Membrane fraction compared with whole-cell lysate in rat INS-1E insulinoma cells (1 to 271 of 5967)

INS-1E rat insulinoma cells, a model of pancreatic beta cells, were fractionated, and the membrane fraction is compared here with total cell lysate. Proteins higher in this fraction are those that sediment with organelle membranes, while soluble proteins are expected to be lower. The parent study concerns TENT5 poly(A) polymerases and insulin mRNA stability.

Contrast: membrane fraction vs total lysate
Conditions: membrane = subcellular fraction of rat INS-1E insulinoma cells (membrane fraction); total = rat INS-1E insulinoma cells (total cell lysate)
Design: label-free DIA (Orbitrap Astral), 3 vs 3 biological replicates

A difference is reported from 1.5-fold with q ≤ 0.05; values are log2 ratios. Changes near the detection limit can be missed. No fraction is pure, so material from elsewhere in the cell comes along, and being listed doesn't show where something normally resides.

Of 9560 proteins compared, 2545 were higher and 3422 lower in “membrane” than in “total”.

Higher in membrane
Gene name	Description	Log2 ratio	Consistent replicates
Gls2	Glutaminase liver isoform, mitochondrial	+5.2	3/3
Top2b	DNA topoisomerase 2	+4.8	3/3
Top2a	DNA topoisomerase 2	+3.8	3/3
Hmgn3	High mobility group nucleosome-binding domain-containing protein 3	+3.7	3/3
Mki67	Marker of proliferation Ki-67	+3.6	3/3
Hmgn2	Non-histone chromosomal protein HMG-17	+3.6	3/3
Hmga1	High mobility group protein HMG-I/HMG-Y	+3.5	3/3
Mcfd2	Multiple coagulation factor deficiency protein 2 homolog	+3.5	3/3
ENSRNOG00000068549	Non-histone chromosomal protein HMG-17	+3.3	3/3
Chchd1	Coiled-coil-helix-coiled-coil-helix domain containing 1	+3.2	3/3
Rnf186	RING-type E3 ubiquitin transferase	+3.1	2/2
Slc35d2	Solute carrier family 35 member D2	+2.9	3/3
Hdgfl3	HDGF like 3	+2.8	3/3
Lactb	Serine beta-lactamase-like protein LACTB, mitochondrial	+2.8	3/3
C9h2orf88	Small membrane A-kinase anchor protein	+2.7	3/3
Psip1	PC4 and SFRS1-interacting protein	+2.7	3/3
Hmgn1	High-mobility group nucleosome binding domain 1	+2.6	3/3
Tp53bp1	TP53-binding protein 1	+2.5	3/3
Steap2	STEAP2 metalloreductase	+2.4	3/3
ENSRNOG00000068816	Large ribosomal subunit protein mL50	+2.4	3/3
Trim23	E3 ubiquitin-protein ligase TRIM23	+2.3	2/2
Max	Protein max	+2.3	3/3
Scg5	Neuroendocrine protein 7B2	+2.3	3/3
Cmc1	COX assembly mitochondrial protein	+2.3	3/3
Slc25a38	Mitochondrial glycine transporter	+2.3	3/3
Klf6	Krueppel-like factor 6	+2.2	3/3
Srek1ip1	SREK1-interacting protein 1	+2.2	3/3
Timm8a	Mitochondrial import inner membrane translocase subunit Tim8 A	+2.2	3/3
Rcn2	Reticulocalbin-2	+2.2	3/3
Atp5pf	ATP synthase peripheral stalk subunit F6, mitochondrial	+2.2	3/3
Cdkn2aipnl	CDKN2AIP N-terminal-like protein	+2.1	3/3
Pagr1	PAXIP1-associated glutamate-rich protein 1	+2.1	3/3
Scg3	Secretogranin-3	+2.1	3/3
Aga	N(4)-(Beta-N-acetylglucosaminyl)-L-asparaginase	+2.1	3/3
Pcsk1n	ProSAAS	+2.1	3/3
Mdc1	Mediator of DNA damage checkpoint protein 1	+2.1	3/3
Mecp2	Methyl-CpG-binding protein 2	+2.0	3/3
Cdc14b	Cell division cycle 14B	+2.0	3/3
Uqcc4	Ubiquinol-cytochrome c reductase complex assembly factor 4	+2.0	3/3
Diablo	Direct IAP-binding protein with low pI	+1.9	3/3
Rnft2	Ring finger protein, transmembrane 2	+1.9	3/3
Rcn1	Reticulocalbin-1	+1.9	3/3
Calu	Calumenin	+1.9	3/3
Cyp2c55	Cytochrome P450	+1.9	3/3
Mrpl12	Large ribosomal subunit protein bL12m	+1.9	3/3
Spin4	Spindlin family, member 4	+1.9	3/3
Cfhr4	Complement factor H-related 4	+1.8	3/3
Ndufab1	Acyl carrier protein	+1.8	3/3
Chchd10	Coiled-coil-helix-coiled-coil-helix domain containing 10	+1.8	3/3
Col3a1	Collagen alpha-1(III) chain	+1.8	3/3
Timm8b	Mitochondrial import inner membrane translocase subunit Tim8 B	+1.8	3/3
Pgap2	Acyltransferase PGAP2	+1.8	3/3
Nolc1	Nucleolar and coiled-body phosphoprotein 1	+1.8	3/3
Ube2g2	Ubiquitin-conjugating enzyme E2G 2	+1.8	3/3
Smim7	Small integral membrane protein 7	+1.8	3/3
Chga	Chromogranin-A	+1.7	3/3
Zfp362	Zinc finger protein 362	+1.7	3/3
Alg3	Dol-P-Man:Man(5)GlcNAc(2)-PP-Dol alpha-1,3-mannosyltransferase	+1.7	3/3
Entrep1	Endosomal transmembrane epsin interactor 1	+1.7	3/3
Cdk5r1	Cyclin-dependent kinase 5 activator 1	+1.7	3/3
Sgsh	N-sulfoglucosamine sulfohydrolase	+1.7	3/3
Numa1	Nuclear mitotic apparatus protein 1	+1.7	3/3
Aqp11	Aquaporin-11	+1.7	3/3
Tmem164	Transmembrane protein 164	+1.7	3/3
Cmtm8	CKLF-like MARVEL transmembrane domain containing 8	+1.7	3/3
Tlcd3b	TLC domain containing 3B	+1.7	3/3
Inafm2	InaF motif containing 2	+1.7	3/3
Tmem127	Transmembrane protein 127	+1.7	3/3
Tmem165	Putative divalent cation/proton antiporter TMEM165	+1.7	3/3
Klf3	KLF transcription factor 3	+1.7	3/3
Tcof1	Treacle ribosome biogenesis factor 1	+1.7	3/3
Serpine2	Glia-derived nexin	+1.6	3/3
Ormdl3	ORM1-like protein	+1.6	3/3
Tmem129	Tmem129 protein	+1.6	3/3
Timm13	Mitochondrial import inner membrane translocase subunit Tim13	+1.6	3/3
Itm2c	Integral membrane protein 2C	+1.6	3/3
Thoc2	THO complex subunit 2	+1.6	3/3
Slc35f2	Solute carrier family 35, member F2	+1.6	3/3
Mt-atp6	ATP synthase F(0) complex subunit a	+1.6	3/3
Mtpap	Mitochondrial poly(A) polymerase	+1.6	3/3
Ncaph2	Condensin-2 complex subunit H2	+1.6	3/3
Tmem50a	Transmembrane protein 50A	+1.6	3/3
Dram2	DNA damage-regulated autophagy modulator protein 2	+1.6	3/3
Unc93b1	Protein unc-93 homolog B1	+1.6	3/3
Nipa1	NIPA magnesium transporter 1	+1.6	3/3
Jtb	Protein JTB	+1.6	3/3
Tram1	Translocating chain-associated membrane protein 1	+1.6	3/3
Cetn2	Centrin 2	+1.6	3/3
Mrpl40	Large ribosomal subunit protein mL40	+1.6	3/3
Dgat1	O-acyltransferase	+1.6	3/3

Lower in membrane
Gene	Description	Log2 ratio	Consistent replicates
Eno2	Gamma-enolase	-7.1	3/3
Nudt3	Diphosphoinositol polyphosphate phosphohydrolase 1	-6.9	2/2
Ppa1	inorganic diphosphatase	-6.6	3/3
Pafah1b2	Platelet-activating factor acetylhydrolase IB subunit alpha2	-6.4	3/3
Adh5	Alcohol dehydrogenase class-3	-6.4	3/3
Eno1-ps20	phosphopyruvate hydratase	-6.4	3/3
Taldo1	Transaldolase	-6.3	3/3
Ggct	gamma-glutamylcyclotransferase	-6.3	2/2
Tkt	Transketolase	-6.3	3/3
Prph	Peripherin	-6.3	3/3
Crabp1	Cellular retinoic acid-binding protein 1	-6.2	3/3
Pgm1	Phosphoglucomutase-1	-6.2	3/3
Czib	CXXC motif containing zinc binding protein	-6.2	2/2
Gpi	Glucose-6-phosphate isomerase	-6.2	3/3
Ca2	Carbonic anhydrase 2	-6.2	3/3
Ptpa	Serine/threonine-protein phosphatase 2A activator	-6.2	3/3
Pgm2	Phosphoglucomutase 2	-6.2	3/3
Arhgdia	Rho GDP-dissociation inhibitor 1	-6.1	3/3
Pgk1	Phosphoglycerate kinase 1	-6.1	3/3
Lasp1	LIM and SH3 domain protein 1	-6.1	3/3
Pgam1	Phosphoglycerate mutase 1	-6.1	3/3
Akr1b1	aldose reductase	-6.1	3/3
Acp1	Low molecular weight phosphotyrosine protein phosphatase	-6.1	3/3
Pafah1b3	Platelet-activating factor acetylhydrolase IB subunit alpha1	-6.1	3/3
Abhd14b	Putative protein-lysine deacylase ABHD14B	-6.0	3/3
Gsto1	Glutathione S-transferase omega-1	-6.0	3/3
Atic	Bifunctional purine biosynthesis protein ATIC	-6.0	3/3
Mvp	Major vault protein	-6.0	3/3
Otub1	Ubiquitin thioesterase OTUB1	-6.0	3/3
Eno1	Alpha-enolase	-6.0	3/3
Ube2l3	E2 ubiquitin-conjugating enzyme	-6.0	3/3
Lta4h	Leukotriene A-4 hydrolase	-6.0	3/3
Nans	N-acetylneuraminate-9-phosphate synthase	-5.9	3/3
Arg1	Arginase-1	-5.9	3/3
Blvrb	Flavin reductase (NADPH)	-5.9	3/3
Cotl1	Coactosin-like protein	-5.9	2/2
Aacs	Acetoacetyl-CoA synthetase	-5.9	3/3
Ranbp1	RAN binding protein 1	-5.9	3/3
Eno3	Beta-enolase	-5.9	3/3
Anxa5	Annexin A5	-5.9	3/3
Akr1a1	Aldo-keto reductase family 1 member A1	-5.9	3/3
Ahcy	Adenosylhomocysteinase	-5.8	3/3
Pfn1	Profilin-1	-5.8	3/3
Tpi1	Triosephosphate isomerase	-5.8	3/3
Adk	Adenosine kinase	-5.8	2/2
Arpin	Arpin	-5.8	2/2
Fkbp1a	Peptidyl-prolyl cis-trans isomerase FKBP1A	-5.8	3/3
Umps	Uridine 5'-monophosphate synthase	-5.7	3/3
Gsn	Gelsolin	-5.7	3/3
Ublcp1	Ubiquitin-like domain-containing CTD phosphatase 1	-5.7	3/3
Uchl1	Ubiquitin carboxyl-terminal hydrolase isozyme L1	-5.7	3/3
Gstm5	Glutathione S-transferase Mu 5	-5.7	3/3
Ca8	Carbonic anhydrase-related protein	-5.7	3/3
Thop1	Thimet oligopeptidase	-5.7	3/3
Rbbp9	Serine hydrolase RBBP9	-5.7	2/2
Glo1	Lactoylglutathione lyase	-5.7	3/3
Glrx3	PKC-interacting cousin of thioredoxin	-5.7	3/3
Tbcb	Tubulin-folding cofactor B	-5.6	3/3
Shmt1	Serine hydroxymethyltransferase	-5.6	3/3
Nmral1	NmrA-like family domain-containing protein 1	-5.6	2/2
Chordc1	Cysteine and histidine-rich domain-containing protein 1	-5.6	2/2
Ube2t	Ubiquitin-conjugating enzyme E2 T	-5.6	3/3
Casp3	Caspase-3	-5.6	3/3
Uba1	Ubiquitin-like modifier-activating enzyme 1	-5.6	3/3
Ugp2	UTP--glucose-1-phosphate uridylyltransferase	-5.6	3/3
Nudt11	Diphosphoinositol polyphosphate phosphohydrolase 3-alpha	-5.6	3/3
Hint1	Adenosine 5'-monophosphoramidase HINT1	-5.6	3/3
Acot7	Cytosolic acyl coenzyme A thioester hydrolase	-5.6	3/3
Ckb	Creatine kinase B-type	-5.6	3/3
Got1	Aspartate aminotransferase, cytoplasmic	-5.6	3/3
Blvra	Biliverdin reductase A	-5.5	3/3
Cap1	Adenylyl cyclase-associated protein 1	-5.5	3/3
Hprt1	Hypoxanthine-guanine phosphoribosyltransferase	-5.5	3/3
Cfap418	Cilia- and flagella-associated protein 418	-5.5	2/2
Aprt	Adenine phosphoribosyltransferase	-5.5	3/3
Nt5c	5', 3'-nucleotidase, cytosolic	-5.5	2/2
Sord	Sorbitol dehydrogenase	-5.5	2/2
Sae1	SUMO-activating enzyme subunit 1	-5.5	3/3
Ube2n	Ubiquitin-conjugating enzyme E2 N	-5.5	3/3
Gstm7	Glutathione S-transferase Mu 7	-5.5	3/3
Gstm1	Glutathione S-transferase Mu 1	-5.5	3/3
Mob2	MOB kinase activator 2	-5.5	3/3
Pir	Pirin	-5.5	3/3
Phyhipl	Phytanoyl-CoA hydroxylase-interacting protein-like	-5.5	3/3
Ina	Alpha-internexin	-5.5	3/3
Wars1	Tryptophan--tRNA ligase, cytoplasmic	-5.5	3/3
Acat2	Acetyl-CoA acetyltransferase, cytosolic	-5.5	3/3
Cndp2	Cytosolic non-specific dipeptidase	-5.5	3/3
Dcps	m7GpppX diphosphatase	-5.5	3/3
Ube2k	Ubiquitin-conjugating enzyme E2 K	-5.4	3/3

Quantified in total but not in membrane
Gene name	Description	Replicates detected
Tcp11l2	T-complex protein 11-like protein 2	3/3
Otub2	ubiquitinyl hydrolase 1	3/3
Ube2v2	Ubiquitin-conjugating enzyme E2 variant 2	3/3
Rpain	RPA-interacting protein	3/3
Tpmt	Thiopurine S-methyltransferase	3/3
Pycard	PYD and CARD domain containing	3/3
Aamdc	Mth938 domain-containing protein	3/3
Stard4	StAR-related lipid transfer protein 4	3/3
Ccndbp1	Cyclin-D1-binding protein 1	3/3
Fah	Fumarylacetoacetase	3/3
Ggps1	Geranylgeranyl pyrophosphate synthase	3/3
Gale	UDP-glucose 4-epimerase	3/3
Tep1	Telomerase protein component 1	3/3
Ggact	Gamma-glutamylaminecyclotransferase	3/3
Map3k15	mitogen-activated protein kinase kinase kinase	3/3
Tmem102	Transmembrane protein 102	3/3
Tyw3	tRNA wybutosine-synthesizing protein 3 homolog	3/3
Fadd	FAS-associated death domain protein	3/3
Gdpgp1	GDP-D-glucose phosphorylase 1	3/3
Bpgm	Phosphoglycerate mutase	3/3
Nanp	N-acylneuraminate-9-phosphatase	3/3
Pgpep1	Pyroglutamyl-peptidase 1	3/3
Rchy1	RING finger and CHY zinc finger domain-containing protein 1	3/3
Wdcp	WD repeat and coiled-coil-containing protein	3/3
Cpped1	Serine/threonine-protein phosphatase CPPED1	3/3
Lgals2	Galectin-2	3/3
Cutc	Copper homeostasis protein cutC homolog	3/3
Smyd5	Protein-lysine N-trimethyltransferase SMYD5	3/3
Nr2c2ap	Nuclear receptor 2C2-associated protein	3/3
Mocs2	Molybdopterin synthase catalytic subunit	3/3
Dnaaf9	Dynein axonemal assembly factor 9	3/3
Ube2c	Ubiquitin-conjugating enzyme E2 C	3/3
Dnal1	Dynein, axonemal, light chain 1	3/3
Ganc	Glucosidase, alpha	3/3
LOC120095871	Zinc finger protein 431-like	3/3
Zfp53	Zinc finger protein 53	3/3
Churc1	Protein Churchill	3/3
Gclc	Glutamate--cysteine ligase catalytic subunit	3/3
Kdm8	JmjC domain-containing protein 5	3/3
Mns1	Meiosis-specific nuclear structural protein 1	3/3
Arl2bp	ADP-ribosylation factor-like protein 2-binding protein	3/3
Tppp3	Tubulin polymerization-promoting protein family member 3	3/3
Padi2	Protein-arginine deiminase type-2	3/3
Chac2	Putative glutathione-specific gamma-glutamylcyclotransferase 2	3/3
Twf2	Twinfilin actin-binding protein 2	3/3
Thtpa	Thiamine-triphosphatase	3/3
Mknk1	MAP kinase-interacting serine/threonine-protein kinase 1	3/3
Anks4b	Ankyrin repeat and sterile alpha motif domain containing 4B	3/3
Camkk2	Calcium/calmodulin-dependent protein kinase kinase 2	3/3
Uba7	Ubiquitin-like modifier activating enzyme 7	3/3
Casp6	Caspase-6	3/3
Zfp455	Zinc finger protein 455	3/3
Casp9	Caspase-9	3/3
Nsmaf	Neutral sphingomyelinase activation associated factor	3/3
Mindy3	Ubiquitin carboxyl-terminal hydrolase MINDY	3/3
Pde4c	Phosphodiesterase	3/3
Rab3il1	RAB3A interacting protein-like 1	3/3
Hyi	Putative hydroxypyruvate isomerase	3/3
Crlf3	Cytokine receptor-like factor 3	3/3
Casp7	Caspase 7	3/3
Phkg1	Phosphorylase b kinase gamma catalytic chain, skeletal muscle/heart isoform	3/3
Man2c1	Alpha-mannosidase 2C1	3/3
Mettl6	tRNA N(3)-cytidine methyltransferase METTL6	3/3
Dnajc24	DnaJ homolog subfamily C member 24	3/3
Khk	Ketohexokinase	3/3
Dph7	Diphthine methyltransferase	3/3
Faim	Fas apoptotic inhibitory molecule 1	3/3
Xylb	Xylulose kinase	3/3
Nadsyn1	Glutamine-dependent NAD(+) synthetase	3/3
Nmrk1	Nicotinamide riboside kinase 1	3/3
Sult2b1	Sulfotransferase 2B1	3/3
Rnf135	E3 ubiquitin-protein ligase RNF135	3/3
Sec14l2	SEC14-like protein 2	3/3
Spata20	Spermatogenesis-associated protein 20	3/3
Asb13	Ankyrin repeat and SOCS box-containing 13	3/3
Nefm	Neurofilament medium polypeptide	3/3
Fbxw2	F-box/WD repeat-containing protein 2	3/3
Amn1	Protein AMN1 homolog	3/3
Actn2	Actinin alpha 2	3/3
Oip5	Opa interacting protein 5	3/3
Gab1	GRB2-associated binding protein 1	3/3
Rcan3	RCAN family member 3	3/3
Senp8	Sentrin-specific protease 8	3/3
Zpr1	Zinc finger protein ZPR1	3/3
Dph5	diphthine methyl ester synthase	3/3
Adat2	Adenosine deaminase, tRNA-specific 2	3/3
Ppp1r14a	Protein phosphatase 1 regulatory subunit 14A	3/3
Aldh1a7	Aldehyde dehydrogenase, cytosolic 1	3/3
Pyroxd1	Pyridine nucleotide-disulfide oxidoreductase domain-containing protein 1	3/3
Tpk1	Thiamine pyrophosphokinase	3/3
Csad	Cysteine sulfinic acid decarboxylase	3/3

Soluble cytosolic enzymes (enolases, transketolase, transaldolase, phosphoglycerate kinase, phosphoglucomutases) are strongly depleted, and some, such as fumarylacetoacetase and UDP-glucose 4-epimerase, were not detected in the membrane fraction. Enriched proteins include mitochondrial ones (glutaminase liver isoform, LACTB, Tim8a, the glycine transporter Slc25a38) and secretory-pathway proteins (Mcfd2, Slc35d2, 7B2). Chromatin proteins such as topoisomerase 2, HMGN proteins, HMGA1 and Ki-67 are also enriched, indicating nuclear carryover into this crude fraction rather than membrane association.